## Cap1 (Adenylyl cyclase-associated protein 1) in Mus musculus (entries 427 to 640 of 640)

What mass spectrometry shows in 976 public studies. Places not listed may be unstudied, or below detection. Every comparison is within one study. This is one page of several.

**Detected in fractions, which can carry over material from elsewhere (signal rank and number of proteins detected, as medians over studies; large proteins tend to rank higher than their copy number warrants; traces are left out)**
* cortical cultures, culture medium (Mus musculus with Human alphaherpesvirus 1)	rank 190 of 2600 (1 study)
* cytotoxic T cells, extracellular vesicles	rank 130 of 1100 (2 studies, 64 to 190)
* heart left ventricle, soluble fraction	rank 240 of 3800 (1 study)
* cortical neuron soma, soma	rank 300 of 5800 (1 study)
* cytotoxic T cells, culture medium	rank 130 of 1000 (1 study)
* induced regulatory T cells, cell surface	rank 200 of 2400 (1 study)
* cortical neurons, membranes	rank 180 of 1900 (1 study)
* cortical cultures, culture medium	rank 210 of 2500 (1 study)
* GT1-7 cells, light organelle pellet	rank 250 of 3500 (1 study)
* 8661 pancreatic cancer cells, culture medium	rank 240 of 2600 (1 study)
* brain, synaptic vesicles	rank 270 of 3100 (1 study)
* lung, soluble fraction	rank 210 of 1900 (1 study)
* frontal cortex, synaptosomes	rank 270 of 3000 (1 study)
* Renca cells, extracellular vesicles	rank 140 of 840 (1 study)
* hepatocytes, culture medium	rank 180 of 1400 (1 study)
* lung, insoluble fraction	rank 230 of 2000 (1 study)
* primary myoblasts, cytoplasm	rank 330 of 3800 (1 study)
* pancreas, soluble fraction	rank 340 of 4000 (1 study)
* embryonic stem cells, cytosol	rank 310 of 3300 (1 study)
* Melan-a cells, culture medium	rank 160 of 850 (1 study)
* cultured cancer cell lines, extracellular vesicles	rank 210 of 1400 (1 study)
* striatum, crude synaptosomes	rank 170 of 830 (1 study)
* urinary bladder, integral membranes	rank 250 of 1800 (1 study)
* cerebral cortex, synaptoneurosomes	rank 450 of 5500 (2 studies, 400 to 490)
* inferior colliculus, synaptosome-enriched P2 fraction	rank 420 of 4700 (1 study)
* Tm1 cells, culture medium	rank 190 of 940 (1 study)
* embryonic fibroblasts, culture medium	rank 290 of 2200 (2 studies, 160 to 410)
* small intestinal epithelial cells, cytosol	rank 430 of 4900 (1 study)
* striatum, synaptosomes	rank 540 of 7800 (1 study)
* sciatic nerve, myelin	rank 200 of 1000 (1 study)
* synaptosomes	rank 300 of 2300 (2 studies, 290 to 310)
* cancer-associated fibroblasts, culture medium	rank 370 of 3400 (1 study)
* heart, membranes	rank 440 of 4900 (1 study)
* neocortex, 80S ribosomes	rank 300 of 2200 (1 study)
* RAW264.7 cells, extracellular vesicles	rank 200 of 930 (1 study)
* blood serum, depleted of abundant proteins	rank 270 of 1700 (2 studies, 210 to 330)
* HCA1 hepatocellular carcinoma cells, extracellular vesicles	rank 160 of 560 (1 study)
* liver, extracellular vesicles	rank 240 of 1400 (1 study)
* brain, membranes	rank 410 of 3700 (4 studies, 300 to 870)
* brain, mitochondria	rank 350 of 2700 (2 studies, 310 to 390)
* embryonic stem cells, nucleus	rank 440 of 4200 (1 study)
* macrophages, ribosomes	rank 260 of 1400 (1 study)
* dental epithelium, nucleus	rank 310 of 2000 (1 study)
* bone marrow-derived macrophages, phagosomes	rank 330 of 2100 (1 study)
* striatum, synaptic membranes	rank 370 of 2700 (2 studies, 370 to 380)
* bone marrow, membranes	rank 700 of 8500 (1 study)
* hepatic stellate cells, cytosol	rank 440 of 3100 (1 study)
* B16-F10 cells, extracellular vesicles	rank 290 of 1300 (1 study)
* brain endothelial cells, extracellular vesicles	rank 560 of 4900 (1 study)
* E0771 LM2 cells, plasma membrane	rank 470 of 3300 (1 study)
* MC3T3-E1 cells, matrix vesicles	rank 330 of 1600 (1 study)
* MC38 cells, culture medium	rank 340 of 1800 (1 study)
* brain, extracellular vesicles	rank 340 of 1600 (4 studies, 240 to 840)
* brain, synaptosomes	rank 360 of 1800 (1 study)
* mesothelial cells, cytosol	rank 560 of 4200 (1 study)
* GT1-7 cells, mitochondria	rank 510 of 3400 (1 study)
* liver, cytoplasm	rank 700 of 6600 (1 study)
* forebrain, integral membranes	rank 400 of 1900 (1 study)
* hippocampus, synaptosomes	rank 510 of 3100 (5 studies, 290 to 640)
* brain and spinal cord, myelin	rank 610 of 4400 (1 study)
* intestinal organoids, mitochondria	rank 480 of 2700 (1 study)
* brown adipose tissue, mitochondria	rank 610 of 4300 (1 study)
* cortical neurons, axons	rank 330 of 1100 (1 study)
* reprogrammed hepatocytes, culture medium	rank 400 of 1700 (1 study)
* splenic dendritic cells, plasma membrane	rank 370 of 1400 (1 study)
* spinal cord, insoluble fraction	rank 630 of 3800 (1 study)
* C2C12 myotubes, culture medium	rank 360 of 1200 (1 study)
* hippocampus, P2 membrane fraction	rank 560 of 2900 (1 study)
* B16-F1 cells, extracellular vesicles	rank 400 of 1500 (1 study)
* lung, extracellular vesicles	rank 570 of 2600 (1 study)
* kidney, nuclear extract	rank 950 of 7200 (1 study)
* heart, mitochondria	rank 510 of 2000 (1 study)
* iKras PDAC cells, RNA-bound proteins (OOPS interface)	rank 530 of 2200 (1 study)
* hippocampus, synaptic membranes	rank 620 of 2900 (1 study)
* cerebellum, synaptic membranes	rank 630 of 3000 (1 study)
* prefrontal cortex, synaptic membranes	rank 650 of 3100 (1 study)
* embryonic stem cells, chromatin	rank 650 of 2900 (1 study)
* neocortex, polysomes	rank 540 of 2000 (1 study)
* retina photoreceptor segments, photoreceptor segments	rank 710 of 3000 (1 study)
* tail tendon, soluble fraction	rank 660 of 2600 (1 study)
* liver, membranes	rank 800 of 3500 (1 study)
* retina outer nuclear layer, outer nuclear layer	rank 770 of 3200 (1 study)
* retina, membranes	rank 960 of 4200 (1 study)
* stem cells, chromatin	rank 1000 of 4300 (1 study)
* liver, nuclear extract	rank 1300 of 6500 (1 study)
* epiblast stem cells, chromatin	rank 1100 of 4000 (1 study)
* C2C12 cells, nucleus	rank 1700 of 5800 (1 study)

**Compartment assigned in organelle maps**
* actin cytoskeleton (UniProt gives cell membrane)	kidney, liver, tibialis anterior muscle
* cytosol (UniProt gives cell membrane)	RAW264.7 cells

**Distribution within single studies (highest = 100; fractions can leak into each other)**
* blastocyst 100, morula 57, germinal vesicle oocytes 52, 8-cell embryo 49, down to metaphase II oocytes 42
* spleen 100, lung 58, telencephalon 55, liver 50, down to heart 33
* brain 100, kidney 65, liver 54
* intestinal smooth muscle 100, intestinal villus 51, intestinal crypt (Paneth cell-enriched) 22
* lung 100, spleen 72, thymus 41, kidney 2
* tendon 100, muscle-tendon junction 28, skeletal muscle 16
* cultured microglia 100, microglia 52, BV-2 cells 22
* brain 100, kidney 58, liver 48
* spleen 100, bone marrow 85, lung 83, stomach 73, down to skeletal muscle 14
* sciatic nerve 100, paw skin 65, dorsal root ganglion 60, dorsal spinal cord 45
* fractions of neural stem cells: cytosol 100, whole 53, nucleus 16
* fractions of 4T1 cells: 2800 g pellet 100, large extracellular vesicles 82, motile vesicles 74, blebbisomes 63, down to small extracellular vesicles 37

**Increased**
* secreted proteins in concentrated culture supernatant of mouse 9091 pancreatic cancer cells | trametinib plus nintedanib (3 days) vs untreated | 1.5× (n=3)
* adipocyte-derived extracellular vesicles from epididymal white adipose tissue of male C57BL/6J mice, isolated by ultracentrifugation | obese vs lean mice, ultracentrifugation-isolated AdEVs | 2.6× (n=4)
* blastocysts from C57BL/6J female x PWK/PhJ male mice, cultured in vitro from 8-cell embryos vs full-grown oocytes of C57BL/6J female mice | blastocyst vs full-grown oocyte | 3.1× (n=2)
* bronchoalveolar lavage fluid of mice after intratracheal instillation | carbon black (162 µg, day 1) vs vehicle control | 4.5× (n=3)
* bronchoalveolar lavage fluid of mice | LPS (48 h) vs unchallenged, wild type mice | 3.4×
* bronchoalveolar lavage fluid of mice | LPS (48 h) vs unchallenged, mannose receptor knockout mice | 4.1×
* C2C12 mouse myotubes | sorafenib vs DMSO | 1.8× (n=3)
* decellularized extracellular matrix of colon from mice | DSS colitis day 80 vs healthy | 4.9× (n=5)
* epiblast-like cells differentiated for 48 h from mouse J1 embryonic stem cells vs naive mouse J1 embryonic stem cells cultured in 2i/LIF | epiblast-like cells (48 h differentiation) vs naive embryonic stem cells, both wild type | 2× (n=3)
* epididymal visceral white adipose tissue of mice | 8 weeks high-fat diet vs 8 weeks regular chow | 3× (n=5)
* epididymal visceral white adipose tissue of mice | 4 weeks high-fat diet then 4 weeks chow vs 8 weeks regular chow | 3.2× (n=5)
* mouse EPP2 pancreatic cancer cells with doxycycline-induced Cas9 | Ctu1 knockout vs control, both with 50 nM rapamycin | 1.5× (n=5)
* mouse EPP2 pancreatic cancer cells with doxycycline-induced Cas9 | Elp3 knockout vs control, both with 50 nM rapamycin | 1.5× (n=5)
* medium conditioned for 24 h by gonadal white adipose tissue adipocytes from high-fat-diet-fed mice | medium from Atg7 knockout adipocytes vs medium from wild type adipocytes, both on high-fat diet | 2× (n=4)
* heart tissue of mice | heterozygous Chchd10 mutant knock-in vs wild type | 1.6× (n=4)
* left ventricular cardiac tissue of six-month-old mice | desmin knock-out vs wild type | 1.8× (n=5)
* neutrophils differentiated from mouse Hoxb8 cells for 4 days vs mouse Hoxb8 cell-derived progenitors, before differentiation | day 4 neutrophils vs day 0 progenitors, control cells | 6.2× (n=3)
* kidney of adult mice | unilateral ureteral obstruction vs sham operation | 2.6× (n=5)
* left ventricle of adult mice | high-fat diet, L-NAME and chronic hypoxia vs standard chow diet | 1.5× (n=5)
* left ventricle of adult mice | chronic hypoxia added to high-fat diet and L-NAME vs high-fat diet and L-NAME alone | 1.5× (n=5)
* liver of C57BL/6N-background mice | Apc/Smad4 intestinal cancer cachexia vs wild-type littermates, females | 1.3× (n=2)
* liver of C57BL/6N-background mice | Apc/Smad4 intestinal cancer cachexia vs wild-type littermates, males | 1.4× (n=2)
* liver of male C57BL/6 mice | CCl4 vs olive oil control | 1.4× (n=3)
* liver of LAP-tTA/tetO-MYC mice | MYC-driven hepatocellular carcinoma (MYC on) vs normal liver (MYC off) | 4× (n=9)
* cytoplasmic fraction of livers from 3-month-old C57BL/6 mice | hepatocyte-specific Atg7 knockout vs control | 2.1×
* cultured primary mouse mast cells | IgE, IL-4 and IL-33 vs untreated | 1.6× (n=4)
* SILAC heavy-labelled mouse MIN6 insulinoma cells | lean-mouse adipocyte EVs (ultracentrifugation) vs vehicle | 1.6× (n=4)
* SILAC heavy-labelled mouse MIN6 insulinoma cells | obese-mouse adipocyte EVs (ultracentrifugation) vs vehicle | 1.9× (n=4)
* oocyte-like cells (mini-oocytes) induced in culture from mouse embryonic stem cells vs fully grown oocytes collected from ovaries of mice | 4F mini-oocytes (day 21) vs in vivo fully grown oocytes | 1.6× (n=3)
* oocyte-like cells (mini-oocytes) induced in culture from mouse embryonic stem cells vs fully grown oocytes collected from ovaries of mice | 8F mini-oocytes (day 21) vs in vivo fully grown oocytes | 1.7× (n=3)
* phagosomes isolated from RAW264.7 mouse macrophages | IFN-γ activation vs resting | 1.7× (n=3)
* right ventricle of mice | Pkp2 conditional knockout vs control | 2× (n=5)
* right ventricle of adult mice | high-fat diet, L-NAME and chronic hypoxia vs standard chow diet | 1.6× (n=4)
* right ventricle of adult mice | chronic hypoxia vs standard chow diet (normoxia) | 1.6× (n=4)
* right ventricle of adult mice | chronic hypoxia added to high-fat diet and L-NAME vs high-fat diet and L-NAME alone | 1.6× (n=5)
* skin of mice | skin incision vs sham | 1.6× (n=3)
* back skin of adult mice | imiquimod with vehicle gel vs vehicle gel only | 1.7× (n=6)
* spleen of C57BL/6J mice | 4 weeks vs 1 week of age | 2.2× (n=10)
* tibialis anterior muscle of adult C57BL/6 mice electroporated with plasmid | MuRF1 overexpression vs empty vector control | 1.8× (n=4)

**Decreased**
* primary B cells from mouse lymph nodes, activated in culture | LPS + IL-4 stimulation vs naive | 1.9× (n=3)
* primary B cells from mouse lymph nodes | activated vs naive | 1.7× (n=3)
* CD19+ B cells sorted from lymph nodes of adult C57BL/6 mice | LPS and IL-4 (24 h) vs naive | 1.6× (n=3)
* splenic CD23+ B cells from mice, purified and stimulated in vitro | TLR9 ligand added vs none, in wild-type B cells stimulated with anti-IgM and anti-CD40 | 1.4× (n=4)
* splenic CD23+ B cells from mice, purified and stimulated in vitro | TLR9 ligand added vs none, in Rock1 knockout B cells stimulated with anti-IgM and anti-CD40 | 1.3× (n=4)
* B cells purified from lymph nodes of adult C57BL/6 mice | anti-CD40 + IL-4 (40 h) vs naive | 2× (n=3)
* B cells purified from lymph nodes of adult C57BL/6 mice | anti-IgM (40 h) vs naive | 1.6× (n=3)
* B cells purified from lymph nodes of adult C57BL/6 mice | anti-IgM + anti-CD40 (40 h) vs naive | 2× (n=3)
* B cells purified from lymph nodes of adult C57BL/6 mice | anti-IgM + anti-CD40 + IL-4 (40 h) vs naive | 2.2× (n=3)
* B cells purified from lymph nodes of adult C57BL/6 mice | anti-IgM + IL-4 (40 h) vs naive | 2.3× (n=3)
* blood plasma of haptoglobin-knockout mice | 5 days after Trypanosoma brucei brucei infection vs before infection, in haptoglobin-knockout mice | 2.4× (n=4)
* brain of mice | aged vs postnatal day 25 | 3.1× (n=3)
* brown adipose tissue of mice | 12 weeks high-fat diet vs chow diet, in wild type | 1.3× (n=4)
* CD8+ T cells from wild-type mice | CD3/CD28 stimulation for 48 h vs not stimulated, Foxk1 knockout | 2.3× (n=4)
* cerebral cortex of E18.5 mouse embryos with floxed Cap1 alleles | CAP1 knockout (Nestin-Cre) vs wild type | 11× (n=4)
* cochleae of male BALB/c mice vs cochleae of adult male BALB/c mice | neonatal vs normal-hearing adult | 3.2× (n=3)
* EpCAM+ colonic epithelial cells sorted from distal colon of C57BL/6 mice | wild-type C. rodentium-attached cells (6 dpi) vs uninfected | 1.6× (n=3)
* EpCAM+ colonic epithelial cells sorted from distal colon of C57BL/6 mice | CRM12 C. rodentium-attached cells (6 dpi) vs uninfected | 1.5× (n=3)
* mouse embryonic fibroblasts and early iPSC colonies during reprogramming with Yamanaka factors | CYLD-deficient vs wild-type, day 3 of reprogramming | 1.7× (n=3)
* mouse embryonic fibroblasts and early iPSC colonies during reprogramming with Yamanaka factors | CYLD-deficient vs wild-type, day 4 of reprogramming | 2.9× (n=3)
* mouse E14Tg2a embryonic stem cells | 2iL to serum/LIF for 3 days vs 2iL | 1.5× (n=3)
* immortalized mouse macrophages (wild type) | LPS (24 h) vs untreated | 1.6× (n=3)
* immortalized mouse macrophages with CRISPR MARCKS knockout | LPS (24 h) vs untreated, in MARCKS knockout cells | 1.8× (n=3)
* cytoplasmic fraction of livers from 3-month-old C57BL/6 mice | p62 T352A knock-in vs p62 wild type, both with hepatocyte Atg7 knockout | 1.8×
* striatum of mice | R6/2 vs non-carrier, both with astrocyte-targeted ZFP | 1.5× (n=3)

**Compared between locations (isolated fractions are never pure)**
* extracellular vesicles from mouse 4T1 breast cancer cells | MoVes vs small EVs | 2.2× higher (n=3)
* Mus musculus | abscess interface vs cortex, 10 days post infection | 8.5× higher (n=2)
* Mus musculus brain | MDVs vs parental mitochondria, PINK1 wild-type | 4× lower (n=3)
* Mus musculus brain | MDVs vs parental mitochondria, PINK1 knockout | 3.4× lower (n=3)
* Mus musculus | isolated brain endothelial cells vs full brain tissue | 1.7× lower (n=4)
* Mus musculus | cerebellum vs frontal cortex | 1.8× lower (n=8)
* Mus musculus | tuft cells vs secretory progenitors and deep crypt secretory cells | 2× higher (n=3)
* Mus musculus | GFP-positive interneurons vs GFP-negative cells, both from sham mice | 3.4× lower (n=6)
* Mus musculus | GFP-positive interneurons vs GFP-negative cells, both sham | 3× lower (n=6)
* laser-capture microdissected regions of mouse small intestine | crypt region (Paneth cell-enriched) vs smooth muscle | 4.1× lower (n=3)
* Mus musculus | kidney vs brain | 1.6× lower (n=2)
* Mus musculus | kidney vs brain | 1.8× lower (n=2)
* Mus musculus nuclear extract | kidney vs liver, ZT4 | 1.5× higher (n=3)
* Mus musculus | abscess vs cortex, 4 days post infection | 6.6× higher (n=3)
* Mus musculus | abscess vs cortex, 10 days post infection | 8× higher (n=2)
* Mus musculus | Lgr5-high cells vs Lgr5-low cells | 1.7× lower (n=12)
* Mus musculus | liver vs brain | 1.8× lower (n=2)
* Mus musculus | liver vs brain | 2.1× lower (n=2)
* Mus musculus | lung vs kidney | 37× higher (n=3)
* Mus musculus membranes | lung vs liver | 11× higher (n=3)
* Mus musculus nuclear extract | lung vs liver, ZT7 | 9.1× higher (n=3)
* Mus musculus nuclear extract | lung vs liver, ZT10 | 6.2× higher (n=3)
* Mus musculus | mesangial cells vs endothelial cells | 1.8× higher (n=5)
* mouse neural stem cells | nucleus vs whole cell input | 3.4× lower (n=4)
* mouse neural stem cells | nucleus vs cytosol | 6.2× lower (n=4)
* Mus musculus | podocytes vs endothelial cells | 1.8× higher (n=5)
* Mus musculus | preCFU-E vs preMegE, both wild type | 1.5× lower (n=3)
* Mus musculus T-cell blasts | TIS vs parental cell lysate | 2.6× higher (n=3)
* Mus musculus T-cell blasts | exosomes vs parental cell lysate | 1.5× higher (n=3)
* Mus musculus T-cell blasts | TIS vs parental cell lysate | 3.1× higher (n=3)
* Mus musculus T-cell blasts | exosomes vs parental cell lysate | 1.7× higher (n=3)
* soleus muscle of mice, dissected into parts | tendon vs central muscle | 5.7× higher (n=4)
* soleus muscle of mice, dissected into parts | tendon vs muscle-tendon junction | 3.2× higher (n=4)
* Mus musculus | thymus vs spleen | 2× lower (n=3)

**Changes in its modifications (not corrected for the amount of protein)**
* S265 phosphorylation (P40124): cultured hippocampal neurons from mouse embryos (DIV21) | high KCl (56 mM, 5 min) vs low KCl (5.6 mM, 5 min) | 1.6× higher (n=4)
* S265 phosphorylation (P40124): hippocampus of adult male C57BL/6N mice | pilocarpine-induced status epilepticus vs mock treatment, both 4 h after, diazepam given to both | 1.4× lower (n=4)
* S307 phosphorylation (P40124): ULK1/ULK2 double knockout mouse embryonic fibroblasts | HBSS starvation (1 h) vs fed DMEM, in ULK1-re-expressing cells | 1.7× higher (n=5)
* S307 phosphorylation (P40124): mouse NMuMG mammary epithelial cells stably expressing the indicated construct | Fgfr2 lacking exon 18 overexpression vs GFP | 2× higher (n=4)
* S307 phosphorylation (P40124): mouse NMuMG mammary epithelial cells stably expressing the indicated construct | Fgfr2 lacking exon 18 vs full-length Fgfr2 | 1.5× higher (n=4)
* S307 phosphorylation (P40124): mouse NMuMG mammary epithelial cells stably expressing the indicated construct | Fgfr2 lacking exon 18 fused to Bicc1 vs full-length Fgfr2 fused to Bicc1 | 1.8× higher (n=3)
* S309 phosphorylation (P40124): mouse Ba/F3 pro-B cells expressing JAK2 | JAK2 V617F vs wild-type JAK2, both untreated | 3.5× lower (n=4)
* S309 phosphorylation (P40124): mouse Ba/F3 pro-B cells expressing JAK2 | EPO vs untreated, wild-type JAK2 | 9× lower (n=4)
* S309 phosphorylation (P40124): mouse Ba/F3 pro-B cells expressing JAK2 | ruxolitinib and EPO vs EPO alone, wild-type JAK2 | 5.6× higher (n=4)
* S309 phosphorylation (P40124): mouse Ba/F3 cells expressing FLT3-ITD with the insertion in the juxtamembrane domain | quizartinib (24 h) vs untreated | 5.2× higher (n=4)
* S309 phosphorylation (P40124): mouse embryonic stem cells (E14TG2a) differentiated towards epiblast-like cells | 30 min of epiblast-like cell induction vs untreated | 3.2× lower (n=4)
* S34 phosphorylation (P40124): mouse Ba/F3 pro-B cells expressing JAK2 | JAK2 V617F vs wild-type JAK2, both untreated | 10× higher (n=4)
* S34 phosphorylation (P40124): cortex of 4-6 week-old mice | TrkC D240A;D242A knock-in vs wild type | 1.4× lower (n=4)
* T306 phosphorylation (P40124): ULK1/ULK2 double knockout mouse embryonic fibroblasts | HBSS starvation (1 h) vs fed DMEM, in ULK1-re-expressing cells | 1.8× higher (n=5)
* Y351 phosphotyrosine (P40124): mouse NMuMG mammary epithelial cells stably expressing the indicated construct | Fgfr2 lacking exon 18 vs full-length Fgfr2 | 2.9× higher (n=3)